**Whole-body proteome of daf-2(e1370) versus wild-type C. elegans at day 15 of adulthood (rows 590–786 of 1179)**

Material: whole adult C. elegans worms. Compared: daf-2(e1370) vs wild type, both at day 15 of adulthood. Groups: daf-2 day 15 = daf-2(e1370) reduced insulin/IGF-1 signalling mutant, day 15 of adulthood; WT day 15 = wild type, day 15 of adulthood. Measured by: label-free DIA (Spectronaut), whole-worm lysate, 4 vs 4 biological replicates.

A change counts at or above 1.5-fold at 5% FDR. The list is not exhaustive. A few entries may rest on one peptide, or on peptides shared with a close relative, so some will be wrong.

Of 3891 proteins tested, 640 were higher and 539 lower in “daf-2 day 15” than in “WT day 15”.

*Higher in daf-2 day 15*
* mlc-2 Myosin regulatory light chain 2 — 2.3x, 4/4 agree, q=0.006
* C01B10.6 EGF-like domain-containing protein — 2.3x, 4/4 agree, q=0.004
* C41G11.1 Calcineurin-like phosphoesterase domain-containing protein — 2.3x, 4/4 agree, q=0.001
* cytb-5.1 YTochrome B — 2.2x, 4/4 agree, q=0.03
* CELE_D1086.1 T20D4.11-like domain-containing protein — 2.2x, 4/4 agree, q=0.0005
* CELE_F54F7.3 DUF19 domain-containing protein — 2.2x, 4/4 agree, q=0.0009
* sup-26 SUPpressor — 2.2x, 4/4 agree, q=0.0003
* CELE_F39B2.3 15-oxoprostaglandin 13-reductase — 2.2x, 4/4 agree, q=0.004
* CELE_F40F8.5 Expressed conserved protein — 2.2x, 4/4 agree, q=0.001
* daz-1 DAZ protein 1 — 2.2x, 4/4 agree, q=0.05
* inx-17 Innexin-17 — 2.2x, 4/4 agree, q=0.01
* CELE_F19F10.3 DUF4440 domain-containing protein — 2.2x, 4/4 agree, q=0.002
* C34D10.2 C3H1-type domain-containing protein — 2.2x, 4/4 agree, q=0.02
* moag-4 Modifier of protein aggregation 4 — 2.2x, 4/4 agree, q=0.002
* CELE_R02C2.7 DUF4440 domain-containing protein — 2.2x, 4/4 agree, q=0.01
* F10D7.3 Uncharacterized monothiol glutaredoxin F10D7.3 — 2.2x, 4/4 agree, q=0.001
* tbcb-1 Tubulin-specific chaperone B — 2.2x, 4/4 agree, q=0.001
* unc-27 Troponin I 2 — 2.2x, 4/4 agree, q=0.0008
* CELE_W04G3.5 Ribose-phosphate pyrophosphokinase N-terminal domain-containing protein — 2.2x, 4/4 agree, q=0.02
* glrx-22 Glutaredoxin domain-containing protein — 2.2x, 4/4 agree, q=0.02
* CELE_Y116A8C.30 NADH dehydrogenase [ubiquinone] 1 alpha subcomplex subunit 12 — 2.2x, 4/4 agree, q=0.003
* clec-66 C-type LECtin — 2.2x, 4/4 agree, q=0.008
* CELE_F45H10.2 Cytochrome b-c1 complex subunit 8 — 2.2x, 4/4 agree, q=0.007
* CELE_T02G5.7 Acetyl-CoA C-acetyltransferase — 2.2x, 4/4 agree, q=0.0007
* B0205.13 NADH dehydrogenase [ubiquinone] 1 alpha subcomplex subunit 1 — 2.2x, 4/4 agree, q=0.02
* asns-2 Asparagine synthetase — 2.2x, 4/4 agree, q=0.003
* rnp-4 RNA-binding protein rnp-4 — 2.2x, 4/4 agree, q=0.002
* ttx-7 Inositol monophosphatase ttx-7 — 2.2x, 4/4 agree, q=0.0001
* hsp-25 Heat Shock Protein — 2.2x, 4/4 agree, q=0.0007
* adbp-1 Adr-2-binding protein 1 — 2.2x, 4/4 agree, q=0.005
* CELE_R13A5.10 CMP/dCMP-type deaminase domain-containing protein — 2.2x, 4/4 agree, q=0.002
* clec-173 C-type LECtin — 2.2x, 4/4 agree, q=0.008
* lec-8 Probable galaptin lec-8 — 2.2x, 4/4 agree, q=0.0007
* T19C3.3 Uncharacterized protein T19C3.3 — 2.2x, 4/4 agree, q=0.007
* marb-1 Mitochondrial Associated RiBonuclease homolog — 2.2x, 4/4 agree, q=0.001
* CELE_ZK1320.9 Acetyl-CoA hydrolase — 2.2x, 4/4 agree, q=0.04
* R05D3.6 Putative ATP synthase subunit epsilon, mitochondrial — 2.2x, 4/4 agree, q=0.003
* CELE_K11H12.8 Growth hormone-inducible transmembrane protein — 2.2x, 4/4 agree, q=0.002
* hex-2 HEXosaminidase — 2.1x, 4/4 agree, q=0.003
* ncbp-2 Nuclear cap-binding protein subunit 2 — 2.1x, 4/4 agree, q=0.002
* ethe-1 ETHE1 (Human ETHylmalonic Encephalopathy) homolog — 2.1x, 4/4 agree, q=0.007
* CELE_T20D3.3 CHCH domain-containing protein — 2.1x, 4/4 agree, q=0.009
* CELE_R13H4.2 Uncharacterized protein — 2.1x, 4/4 agree, q=0.001
* C07H6.2 E3 ubiquitin-protein ligase PPP1R11 — 2.1x, 4/4 agree, q=0.006
* sao-1 Suppressor of aph-1 — 2.1x, 4/4 agree, q=0.004
* CELE_Y37A1B.5 Methanethiol oxidase — 2.1x, 4/4 agree, q=0.0009
* atp-4 ATP synthase subunit — 2.1x, 4/4 agree, q=0.0002
* atx-2 Ataxin-2 homolog — 2.1x, 4/4 agree, q=0.0007
* sgt-1 Small Glutamine-rich Tetratrico repeat protein — 2.1x, 4/4 agree, q=0.005
* C49F8.3 Domain of unknown function DB domain-containing protein — 2.1x, 4/4 agree, q=0.01
* rsp-1 Probable splicing factor, arginine/serine-rich 1 — 2.1x, 4/4 agree, q=0.002
* CELE_Y54G11A.17 L51_S25_CI-B8 domain-containing protein — 2.1x, 4/4 agree, q=0.05
* ucr-2.2 Ubiquinol-Cytochrome c oxidoReductase complex — 2.1x, 4/4 agree, q=0.002
* cnb-1 Protein phosphatase 2B regulatory subunit cnb-1 — 2.1x, 4/4 agree, q=0.001
* swm-1 Serine protease inhibitor swm-1 — 2.1x, 4/4 agree, q=0.0008
* CELE_T12D8.9 Protein PFC0760c-like — 2.1x, 4/4 agree, q=0.005
* ges-1 Gut esterase 1 — 2.1x, 4/4 agree, q=0.02
* ivd-1 IsoValeryl-CoA Dehydrogenase — 2.1x, 4/4 agree, q=0.004
* CELE_ZK1098.11 Protein NATD1 — 2.1x, 4/4 agree, q=0.004
* gop-3 SAM50-like protein gop-3 — 2.1x, 4/4 agree, q=0.007
* zig-9 2 (Zwei) IG domain protein — 2.1x, 4/4 agree, q=0.001
* cpi-2 Cystatin cpi-2 — 2.1x, 4/4 agree, q=0.006
* CELE_Y53G8AR.6 SAP domain-containing protein — 2.1x, 4/4 agree, q=0.0002
* CELE_T23E7.2 Aggrecan core protein — 2.1x, 4/4 agree, q=0.0001
* lbp-7 Fatty acid-binding protein homolog 7 — 2.1x, 4/4 agree, q=0.01
* gpx-5 Glutathione peroxidase — 2.1x, 4/4 agree, q=0.001
* dct-18 DAF-16/FOXO Controlled, germline Tumor affecting — 2.1x, 4/4 agree, q=0.004
* calu-1 CALUmenin (Calcium-binding protein) homolog — 2.1x, 4/4 agree, q=0.0003
* enol-1 Enolase — 2.1x, 4/4 agree, q=0.002
* ZK1320.2 Uncharacterized protein ZK1320.2 — 2.1x, 4/4 agree, q=0.001
* CELE_Y71H2AM.11 Peptidase M20 dimerisation domain-containing protein — 2.1x, 4/4 agree, q=0.009
* mlc-5 Myosin-2 essential light chain — 2.1x, 4/4 agree, q=0.0003
* CELE_F29C4.2 Mitochondrial cytochrome c oxidase subunit VIc/VIIs domain-containing protein — 2x, 4/4 agree, q=0.0006
* CELE_F40A3.6 Uncharacterized protein — 2x, 4/4 agree, q=0.0003
* CELE_F44E5.4 Heat shock protein 70 — 2x, 4/4 agree, q=0.01
* nck-1 NCK (Non-Catalytic region of tyrosine Kinase) adaptor protein family — 2x, 4/4 agree, q=0.001
* CELE_Y37E11B.5 tRNA-dihydrouridine(47) synthase — 2x, 4/4 agree, q=0.03
* cysl-2 Bifunctional L-3-cyanoalanine synthase/cysteine synthase — 2x, 4/4 agree, q=0.002
* dld-1 Dihydrolipoyl dehydrogenase, mitochondrial — 2x, 4/4 agree, q=0.0003
* lea-1 Plant Late Embryo Abundant (LEA) related — 2x, 4/4 agree, q=0.04
* dhp-2 Dihydropyrimidinase 2 — 2x, 4/4 agree, q=0.01
* nduf-5 NADH Ubiquinone oxidoreductase Fe-S protein — 2x, 4/4 agree, q=0.0006
* CELE_F20D6.11 Rieske domain-containing protein — 2x, 4/4 agree, q=0.0008
* CELE_W09D6.4 Secreted protein — 2x, 4/4 agree, q=0.02
* cco-1 Cytochrome C Oxidase — 2x, 4/4 agree, q=0.003
* CELE_F13G3.10 Nascent polypeptide-associated complex subunit alpha-like UBA domain-containing protein — 2x, 4/4 agree, q=0.008
* ugt-1 UDP-GlucuronosylTransferase — 2x, 4/4 agree, q=0.007
* CELE_K03B4.1 Seryl-tRNA synthetase — 2x, 4/4 agree, q=0.05
* CELE_R09B3.3 RRM domain-containing protein — 2x, 4/4 agree, q=0.006
* ufm-1 Ubiquitin-fold modifier 1 — 2x, 4/4 agree, q=0.0007
* gst-10 Glutathione S-transferase P 10 — 2x, 4/4 agree, q=0.004
* cysl-4 Cysteine synthase — 2x, 4/4 agree, q=0.007
* C24B5.4 DUF1907 domain-containing protein — 2x, 4/4 agree, q=0.04
* F44B9.2 Uncharacterized protein F44B9.2 — 2x, 4/4 agree, q=0.01
* far-3 Fatty Acid/Retinol binding protein — 2x, 4/4 agree, q=0.006
* fum-1 Probable fumarate hydratase, mitochondrial — 2x, 4/4 agree, q=0.0007
* CELE_Y105C5A.8 DUF19 domain-containing protein — 2x, 4/4 agree, q=0.0008
* CELE_Y43F4B.5 Phosphoglucomutase-2 — 2x, 4/4 agree, q=0.0009
* bag-1 BAG family molecular chaperone regulator 1 — 2x, 4/4 agree, q=0.005

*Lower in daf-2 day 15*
* haao-1 3-hydroxyanthranilate 3,4-dioxygenase — 2.1x, 4/4 agree, q=0.005
* npp-12 Nuclear Pore complex Protein — 2.1x, 4/4 agree, q=0.001
* ric-4 Synaptosomal-associated protein — 2.1x, 4/4 agree, q=0.01
* ubxn-6 UBX domain-containing protein 6 — 2.1x, 4/4 agree, q=0.03
* CELE_Y25C1A.7 Yip1 domain-containing protein — 2.1x, 3/3 agree, q=0.05
* uba-1 UBA (Human ubiquitin) related — 2.1x, 4/4 agree, q=0.0003
* CELE_Y58A7A.4 IBR domain-containing protein — 2.1x, 4/4 agree, q=0.02
* let-630 Small ribosomal subunit protein mS39 — 2.1x, 4/4 agree, q=0.02
* ppw-1 Piwi-like protein — 2.1x, 4/4 agree, q=0.006
* CELE_Y39A3CL.3 C4-dicarboxylate ABC transporter — 2.1x, 4/4 agree, q=0.02
* haly-1 Histidine ammonia-lyase — 2.1x, 4/4 agree, q=0.0006
* cct-3 T-complex protein 1 subunit gamma — 2.1x, 4/4 agree, q=0.005
* CELE_K03B8.6 Uncharacterized protein — 2.1x, 3/3 agree, q=0.03
* CELE_ZK105.1 T20D4.11-like domain-containing protein — 2.1x, 4/4 agree, q=0.03
* gcn-1 GCN (Yeast General Control Nondrepressible) homolog — 2.1x, 4/4 agree, q=0.0009
* ncbp-1 Nuclear cap-binding protein subunit 1 — 2.1x, 4/4 agree, q=0.004
* rsp-3 Probable splicing factor, arginine/serine-rich 3 — 2.1x, 4/4 agree, q=0.0008
* C41G7.9 TspO/MBR family protein — 2x, 4/4 agree, q=0.01
* prp-8 Pre-mRNA-splicing factor 8 homolog — 2x, 4/4 agree, q=0.003
* dod-23 Downstream Of DAF-16 (Regulated by DAF-16) — 2x, 4/4 agree, q=0.004
* mtr-4 mRNA transport homolog 4 — 2x, 4/4 agree, q=0.003
* imb-1 IMportin Beta family — 2x, 4/4 agree, q=0.001
* his-24 Histone 24 — 2x, 4/4 agree, q=0.01
* htz-1 Histone H2A.V — 2x, 4/4 agree, q=0.007
* CELE_F25E2.2 Abnormal cell migration protein 18-like fibronectin type I domain-containing protein — 2x, 4/4 agree, q=0.002
* C47B2.2 Phosphoribosyltransferase domain-containing protein — 2x, 4/4 agree, q=0.03
* rpl-18 Large ribosomal subunit protein eL18 — 2x, 4/4 agree, q=0.002
* clu-1 Clustered mitochondria protein homolog — 2x, 4/4 agree, q=0.01
* gsa-1 G protein, Subunit Alpha — 2x, 4/4 agree, q=0.007
* mrps-7 Small ribosomal subunit protein uS7m — 2x, 4/4 agree, q=0.05
* C35A5.8 Exportin-7 — 2x, 4/4 agree, q=0.005
* CELE_H06I04.3 Putative rRNA methyltransferase — 2x, 4/4 agree, q=0.02
* CELE_Y38C1AA.7 DUF7087 domain-containing protein — 2x, 4/4 agree, q=0.001
* CELE_T10F2.2 Mitochondrial ornithine transporter 1 — 2x, 4/4 agree, q=0.05
* CELE_M05B5.4 PhosphoLipase A2 Group — 2x, 4/4 agree, q=0.003
* ntl-9 NOT-Like (Yeast CCR4/NOT complex component) — 2x, 4/4 agree, q=0.002
* dylt-1 DYnein Light chain (Tctex type) — 2x, 4/4 agree, q=0.01
* ekl-6 RTP1_C1 domain-containing protein — 2x, 4/4 agree, q=0.05
* pho-14 Intestinal acid PHOsphatase — 2x, 4/4 agree, q=0.0008
* vha-6 V-type proton ATPase 116 kDa subunit a 3 — 2x, 4/4 agree, q=0.001
* ctns-1 Cystinosin homolog — 2x, 4/4 agree, q=0.005
* vha-2 V-type proton ATPase 16 kDa proteolipid subunit 2/3 — 2x, 4/4 agree, q=0.008
* eif-2alpha Eukaryotic Initiation Factor — 2x, 4/4 agree, q=0.005
* tofu-6 Embryonic developmental protein tofu-6 — 2x, 4/4 agree, q=0.04
* vit-4 Vitellogenin-4 — 2x, 4/4 agree, q=0.0002
* ruvb-2 RuvB-like 2 — 2x, 4/4 agree, q=0.0007
* gly-4 Polypeptide N-acetylgalactosaminyltransferase 4 — 2x, 4/4 agree, q=0.02
* ubxn-3 UBX domain-containing protein 3 — 2x, 4/4 agree, q=0.0009
* Y48B6A.1 Ribosome biogenesis protein BOP1 homolog — 2x, 4/4 agree, q=0.003
* CELE_M01G5.3 Transmembrane protein 120 homolog — 2x, 4/4 agree, q=0.02
* CELE_R04F11.2 ATP synthase F(0) complex subunit e, mitochondrial — 2x, 4/4 agree, q=0.002
* lbp-9 Lipid Binding Protein — 2x, 4/4 agree, q=0.0007
* ddx-19 DEAD boX helicase homolog — 2x, 4/4 agree, q=0.005
* rps-3A Small ribosomal subunit protein eS1 — 2x, 4/4 agree, q=0.01
* cyp-14a5 CYtochrome P450 family — 2x, 4/4 agree, q=0.0003
* CELE_T28D6.6 Developmentally-regulated GTP-binding protein 1 — 1.9x, 4/4 agree, q=0.003
* snf-3 Sodium- and chloride-dependent betaine transporter — 1.9x, 4/4 agree, q=0.003
* eef-2 Elongation factor 2 — 1.9x, 4/4 agree, q=0.002
* CELE_F18A1.7 Chondroitin proteoglycan 4 domain-containing protein — 1.9x, 4/4 agree, q=0.02
* vit-5 Vitellogenin-5 — 1.9x, 4/4 agree, q=0.02
* kcc-1 K+/Cl-Cotransporter — 1.9x, 4/4 agree, q=0.001
* npp-8 Nuclear Pore complex Protein — 1.9x, 4/4 agree, q=0.005
* ifc-1 Intermediate filament protein ifc-1 — 1.9x, 4/4 agree, q=0.01
* CELE_W08F4.3 Sigma non-opioid intracellular receptor 1 — 1.9x, 4/4 agree, q=0.007
* Y17G7B.18 Probable RNA methyltransferase Y17G7B.18 — 1.9x, 4/4 agree, q=0.02
* cpt-1 Carnitine Palmitoyl Transferase — 1.9x, 4/4 agree, q=0.005
* vha-5 V-type proton ATPase 116 kDa subunit a 2 — 1.9x, 4/4 agree, q=0.002
* CELE_T21B10.3 THO complex subunit 2 — 1.9x, 3/3 agree, q=0.01
* rpl-19 Large ribosomal subunit protein eL19 — 1.9x, 4/4 agree, q=0.003
* hrpf-2 HnRNP F homolog — 1.9x, 4/4 agree, q=0.007
* qars-1 Probable glutamine--tRNA ligase — 1.9x, 4/4 agree, q=0.002
* ife-3 Eukaryotic translation initiation factor 4E-3 — 1.9x, 4/4 agree, q=0.0007
* C36C5.5 T20D4.11-like domain-containing protein — 1.9x, 4/4 agree, q=0.03
* strl-1 Steroidogenic acute regulatory-like protein 1 — 1.9x, 4/4 agree, q=0.004
* rpl-15 Large ribosomal subunit protein eL15 — 1.9x, 4/4 agree, q=0.006
* eif-2A Eukaryotic translation initiation factor 2A — 1.9x, 4/4 agree, q=0.0006
* rps-19 Small ribosomal subunit protein eS19 — 1.9x, 4/4 agree, q=0.002
* CELE_D2092.4 Thioredoxin domain-containing protein — 1.9x, 4/4 agree, q=0.001
* hat-1 Histone AcetylTransferase — 1.9x, 4/4 agree, q=0.003
* mtrr-1 Methionine synthase reductase — 1.9x, 4/4 agree, q=0.02
* ddx-17 DEAD boX helicase homolog — 1.9x, 4/4 agree, q=0.001
* pod-1 Coronin-7 — 1.9x, 4/4 agree, q=0.003
* clec-63 C-type LECtin — 1.9x, 4/4 agree, q=0.0003
* ran-2 Ran GTPase-activating protein 2 — 1.9x, 4/4 agree, q=0.003
* csn-5 COP9 signalosome complex subunit 5 — 1.9x, 4/4 agree, q=0.01
* csn-3 COP9 signalosome complex subunit 3 — 1.9x, 4/4 agree, q=0.04
* prmt-9 PRotein arginine MethylTransferase — 1.9x, 4/4 agree, q=0.04
* CELE_W08E12.7 Peptidase M24 domain-containing protein — 1.9x, 4/4 agree, q=0.003
* let-2 Collagen alpha-2(IV) chain — 1.9x, 4/4 agree, q=0.001
* nhl-2 NHL (Ring finger b-box coiled coil) domain containing — 1.9x, 4/4 agree, q=0.04
* C17G10.2 Cns1/TTC4 wheel domain-containing protein — 1.9x, 4/4 agree, q=0.04
* ath-1 Acyl protein THioesterase family — 1.9x, 4/4 agree, q=0.008
* rpl-22 Large ribosomal subunit protein eL22 — 1.9x, 4/4 agree, q=0.002
* cec-1 Chromo domain-containing protein cec-1 — 1.9x, 4/4 agree, q=0.02
* erl-1 Erlin — 1.9x, 4/4 agree, q=0.02
* spd-5 Spindle-defective protein 5 — 1.9x, 4/4 agree, q=0.002
* acly-2 ATP-citrate synthase — 1.9x, 4/4 agree, q=0.002
* CELE_T11F9.12 HtrL domain containing — 1.9x, 3/3 agree, q=0.04